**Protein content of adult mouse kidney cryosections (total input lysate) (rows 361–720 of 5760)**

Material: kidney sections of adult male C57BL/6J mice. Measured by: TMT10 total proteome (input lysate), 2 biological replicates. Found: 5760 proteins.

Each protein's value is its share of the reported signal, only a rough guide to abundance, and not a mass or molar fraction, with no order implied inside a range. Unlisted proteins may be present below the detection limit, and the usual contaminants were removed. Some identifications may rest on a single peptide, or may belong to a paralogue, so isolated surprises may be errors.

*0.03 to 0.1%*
• A0A140T8M7, Protein Rpl23a-ps3
• A0A140T8V3, Protein Vdac3-ps1
• Aacs [Q9D2R0]
• Aars1 [Q8BGQ7]
• Abcb7 [Q61102]
• Abcg2 [A0A0R4J0B6]
• Acad8 [A0A0R4J0P1]
• Acadsb [Q9DBL1]
• Ace [P09470]
• Acin1 [B8JJ92]
• Acot13 [Q4VA32]
• Acot9 [Q9R0X4]
• Acsf3 [Q3URE1]
• Acsm1 [Q91VA0]
• Acsm5 [Q8BGA8]
• Acss2 [A2AQN4]
• Actc1 [P68033]
• Actn1 [A1BN54]
• Acy1 [A0A0R4J050]
• Adh1 [P00329]
• Adh5 [P28474]
• Adss [B9EIE9]
• Afg3l2 [Q8JZQ2]
• Agpat3 [Q9D517]
• Agrn [M0QWP1]
• Agxt2 [H7BWY3]
• Ak3 [Q9WTP7]
• Akr1b1 [P45376]
• Akr7a2 [Q8CG76]
• Aldh16a1 [D3Z0B9]
• Aldh3a2 [B1ATI0]
• Ank1 [A0A0R4J1N7]
• Anxa4 [P97429]
• Ap2a2 [P17427]
• Ap2m1 [P84091]
• Apob [E9Q1Y3]
• Apoe [P08226]
• Aqp1 [Q02013]
• Arfgef1 [G3X9K3]
• Atad3a [Q925I1]
• Atp2b1 [G5E829]
• Atp5f1e [P56382]
• Atp6v1b2 [P62814]
• Atp6v1c1 [Q9Z1G3]
• Atp6v1h [Q8BVE3]
• Atpif1 [E9PV44]
• Auh [A0A0R4J023]
• Bcam [Q9R069]
• Bcap31 [Q61335]
• Bckdha [Q3U3J1]
• Bdh2 [G3UWD3]
• Bsg [K3W4Q8]
• Calb1 [P12658]
• Calu [O35887]
• Cand1 [Q6ZQ38]
• Cap1 [P40124]
• Capzb [P47757]
• Casq2 [F6QYE1]
• Cavin1 [O54724]
• Cct3 [P80318]
• Cct7 [P80313]
• Cdc42bpb [Q7TT50]
• Cdh16 [O88338]
• Cgnl1 [Q6AW69]
• Chchd3 [D3Z0L4]
• Ckap4 [Q8BMK4]
• Ckap5 [A0A0R4J0K2]
• Cluh [A0A0R4J140]
• Cmbl [Q8R1G2]
• Coasy [Q9DBL7]
• Col14a1 [B7ZNH7]
• Col1a1 [P11087]
• Col1a2 [Q01149]
• Copb2 [O55029]
• Coro1c [Q9WUM4]
• Cox6c [Q9CPQ1]
• Cpne1 [Q8C166]
• Cryzl2 [Q3UNZ8]
• Csad [Q9DBE0]
• Csde1 [A0A0G2JF72]
• Csrp1 [P97315]
• Cth [Q8VCN5]
• Ctnnd1 [D3Z2H2]
• Ctsh [A0A087WR20]
• Cyb5a [G5E850]
• Cyc1 [Q9D0M3]
• Cycs [P62897]
• Dab2 [A0A0R4J104]
• Dao [P18894]
• Dctn1 [E9Q3M3]
• Ddah1 [Q9CWS0]
• Ddx1 [Q91VR5]
• Ddx5 [Q61656]
• Dhfr [P00375]
• Dhx15 [O35286]
• Dlg1 [E9Q9H0]
• Dmgdh [Q9DBT9]
• Dpp3 [Q99KK7]
• Dpp4 [P28843]
• Dsp [E9Q557]
• Dstn [Q4FK36]
• E9QAZ2, Ribosomal protein L15
• Eci1 [P42125]
• Eef1g [Q4FZK2]
• Ehd4 [Q3TM70]
• Eif3b [Q8JZQ9]
• Eif4b [Q8BGD9]
• Eif4g1 [E9PVC5]
• Eif5b [Q05D44]
• Epb41 [A2A841]
• Epb41l1 [A2AUK5]
• Epb41l2 [O70318]
• Epb41l3 [Q9WV92]
• Epcam [Q99JW5]
• Ephx1 [E9PWK1]
• Erbb2ip [B2RUJ2]
• Esd [H3BJL6]
• Ethe1 [Q9DCM0]
• Fah [P35505]
• FAM120A [Q6A0A9]
• Farsb [Q9WUA2]
• Fbn1 [Q61554]
• Fgb [Q3TGR2]
• Fgg [Q3UEM7]
• Folh1 [O35409]
• Ganab [Q8BHN3]
• Gars1 [Q9CZD3]
• Gatd3 [Q9D172]
• Gatm [Q9D964]
• Gcdh [A0A0A0MQ68]
• Gcn1 [E9PVA8]
• Gdi2 [Q61598]
• Glg1 [F8WHM5]
• Gna13 [P27601]
• Gnpat [P98192]
• Golgb1 [E9PVZ8]
• Gpx1 [P11352]
• Gpx3 [P46412]
• Grhpr [Q3T9Z2]
• Gsr [P47791]
• Gss [P51855]
• Gstm1 [A2AE89]
• Gstz1 [Q9WVL0]
• H1-4 [P43274]
• Hgd [O09173]
• Hmga1 [P17095]
• Hmgb1 [A0A0J9YUZ4]
• Hnrnpk [B2M1R6]
• Hnrnpll [Q921F4]
• Hnrnpul2 [Q00PI9]
• Hp1bp3 [Q3TEA8]
• Hsd17b11 [Q9EQ06]
• Hspa4l [A0A0N4SVU2]
• Hsph1 [Q61699]
• Htt [G3X9H5]
• Huwe1 [A2AFQ0]
• Hyou1 [Q9JKR6]
• Iars1 [Q8BU30]
• Ide [F6RPJ9]
• Ighm [A0A075B5P6]
• Inmt [P40936]
• Iqgap2 [Q3UQ44]
• Isoc1 [Q91V64]
• Itga1 [Q3V3R4]
• Itga6 [Q61739]
• Itgb1 [P09055]
• Itih4 [A0A0R4J1N1]
• Jup [Q02257]
• Kng1 [A0A0R4J038]
• Kpnb1 [P70168]
• Krt7 [Q9DCV7]
• Kyat3 [Q71RI9]
• L2hgdh [Q91YP0]
• Lama1 [P19137]
• Lama4 [P97927]
• Lasp1 [A2A6H0]
• Lbr [Q3U9G9]
• Letm1 [Q9Z2I0]
• Lman1 [Q9D0F3]
• Lman2 [Q9DBH5]
• Lmo7 [E9PYF4]
• Lonp1 [Q8CGK3]
• Lrp1 [A0A0R4J0I9]
• Lrpap1 [P55302]
• Lta4h [P24527]
• Macroh2a1 [Q9QZQ8]
• Map4 [A0A0B4J1F2]
• Mars [E9QB02]
• Matr3 [Q5BL18]
• Mgam [A0A0J9YVE6]
• Mllt4 [D3YUD2]
• Mpc1 [P63030]
• Msra [Q9D6Y7]
• mt-Nd2 [P03893]
• Mtdh [F6ZQL0]
• Mtor [Q9JLN9]
• Mug1 [P28665]
• Myh14 [K3W4R2]
• Myl2 [P51667]
• Myl6 [Q60605]
• Myo1b [P46735]
• Myo1d [Q5SYD0]
• Nampt [Q99KQ4]
• Nat8f1 [E9PUL7]
• Nat8f3 [Q9JIY8]
• Nckap1 [A2AS98]
• Ndufa4 [Q62425]
• Ndufs4 [E9QPX3]
• Ndufs8 [Q5M9P5]
• Ndufv3 [Q3U422]
• Nedd4 [B2RSC8]
• Nfs1 [Q9Z1J3]
• Nid1 [P10493]
• Nid2 [O88322]
• Nipsnap2 [O55126]
• Nit2 [Q9JHW2]
• Nnt [Q61941]
• Nolc1 [E9Q5C9]
• Nomo1 [Q6GQT9]
• Nono [Q99K48]
• Npepps [Q11011]
• Nt5e [Q0VEE0]
• Nudt19 [P11930]
• Oat [P29758]
• Osbpl8 [B9EJ86]
• Pah [P16331]
• Paics [Q9DCL9]
• Papss2 [O88428]
• Pck1 [Q9Z2V4]
• Pdcd6ip [Q9WU78]
• Pdhx [Q8BKZ9]
• Pdia6 [Q3TML0]
• Pdxk [Q8K183]
• Pepd [A2RS23]
• Pfkm [P47857]
• Pfkp [Q8C605]
• Pgm2 [Q7TSV4]
• Phb1 [P67778]
• Phb2 [O35129]
• Pi4ka [A0A140T8I9]
• Picalm [Q7M6Y3]
• Pitrm1 [Q8K411]
• Plaa [P27612]
• Pls3 [B1AX58]
• Plxnb2 [B2RXS4]
• Podxl [Q791G4]
• Polr2a [A0A0R4J0V5]
• Ppif [Q99KR7]
• Ppp1r12a [Q9DBR7]
• Ppp2r1a [Q76MZ3]
• Prdx2 [Q61171]
• Prdx5 [P99029]
• Prodh [Q9WU79]
• Psma3 [O70435]
• Psma6 [Q9QUM9]
• Psmc1 [P62192]
• Psmd1 [Q3TXS7]
• Psmd2 [Q3TKV1]
• Psmd3 [P14685]
• Ptcd3 [Q14C51]
• Ptgr2 [Q3TXN1]
• Pygm [Q9WUB3]
• Q91V76
• Rab11b [P46638]
• Rab1b [Q0PD66]
• Rack1 [P68040]
• Rars1 [Q9D0I9]
• Rbm39 [Q8VH51]
• Rida [P52760]
• Rpl13 [P47963]
• Rpl13a [P19253]
• Rpl14 [Q9CR57]
• Rpl17 [Q9CPR4]
• Rpl18a [P62717]
• Rpl24 [Q8BP67]
• Rpl26 [P61255]
• Rpl37 [Q9D823]
• Rpl6 [P47911]
• Rpn2 [Q9DBG6]
• Rps24 [P62849]
• Rps27a [P62983]
• Rps3 [P62908]
• Rps3a [P97351]
• Rps4x [P62702]
• Rps6 [P62754]
• Sacm1l [Q9EP69]
• Safb [D3YXK2]
• Samd9l [E9PX59]
• Sars1 [P26638]
• Sdr39u1 [Q5M8N4]
• Sec31a [Q3UPL0]
• Serbp1 [Q9CY58]
• Serpinc1 [P32261]
• Sf3b1 [G5E866]
• Sfpq [Q8VIJ6]
• Shmt2 [Q9CZN7]
• Slc12a3 [P59158]
• Slc22a8 [O88909]
• Slc23a1 [Q9Z2J0]
• Slc25a1 [Q8JZU2]
• Slc25a10 [Q9QZD8]
• Slc25a11 [Q5SX53]
• Slc25a12 [Q8BH59]
• Slc25a20 [Q9Z2Z6]
• Slc25a21 [Q8BZ09]
• Slc34a1 [Q9D2V6]
• Slc43a2 [Q8CGA3]
• Slc44a4 [Q3ULA4]
• Slc4a1 [P04919]
• Slc5a12 [Q49B93]
• Slc5a8 [Q8BYF6]
• Smc3 [Q1HL32]
• Snx2 [Q9CWK8]
• Snx6 [Q6P8X1]
• Sod1 [P08228]
• Son [H9KV00]
• Sptb [Q3UGX2]
• Sptbn2 [Q68FG2]
• Sqor [Q9R112]
• Srl [Q7TQ48]
• Srrm2 [Q8BTI8]
• Srsf2 [Q62093]
• Stip1 [Q60864]
• Sub1 [P11031]
• Sult1d1 [Q3UZZ6]
• Suox [Q8R086]
• Supt5h [O55201]
• Susd2 [Q9DBX3]
• Syncrip [A0A0R4J259]
• Syne1 [Q6ZWR6]
• Taldo1 [Q93092]
• Tcp1 [P11983]
• Tecr [Q9CY27]
• Tgm2 [P21981]
• Thrap3 [Q569Z6]
• Timm44 [O35857]
• Tjp1 [B9EHJ3]
• Tjp2 [Q9Z0U1]
• Tmem109 [Q3UBX0]
• Tmem214 [Q8BM55]
• Tns1 [A0A087WQ94]
• Tomm70 [Q9CZW5]
• Top1 [Q04750]
• Top2b [Q64511]
• Ubtf [A2AWT7]
• Ugdh [O70475]
• Uggt1 [Q6P5E4]
• Uqcrfs1 [Q9CR68]
• Uroc1 [Q3UEL5]
• Ush1c [A0A0R4J0Z8]
• Uso1 [Q9Z1Z0]
• Usp24 [B1AY13]
• Usp9x [P70398]
• Utrn [E9Q6R7]
• Vars [Q790I0]
• Vill [G5E8C6]
• Vps13c [Q8BX70]
• Vps35 [Q3TRJ1]
• Wasf2 [Q8BH43]
• Washc2 [Q6PGL7]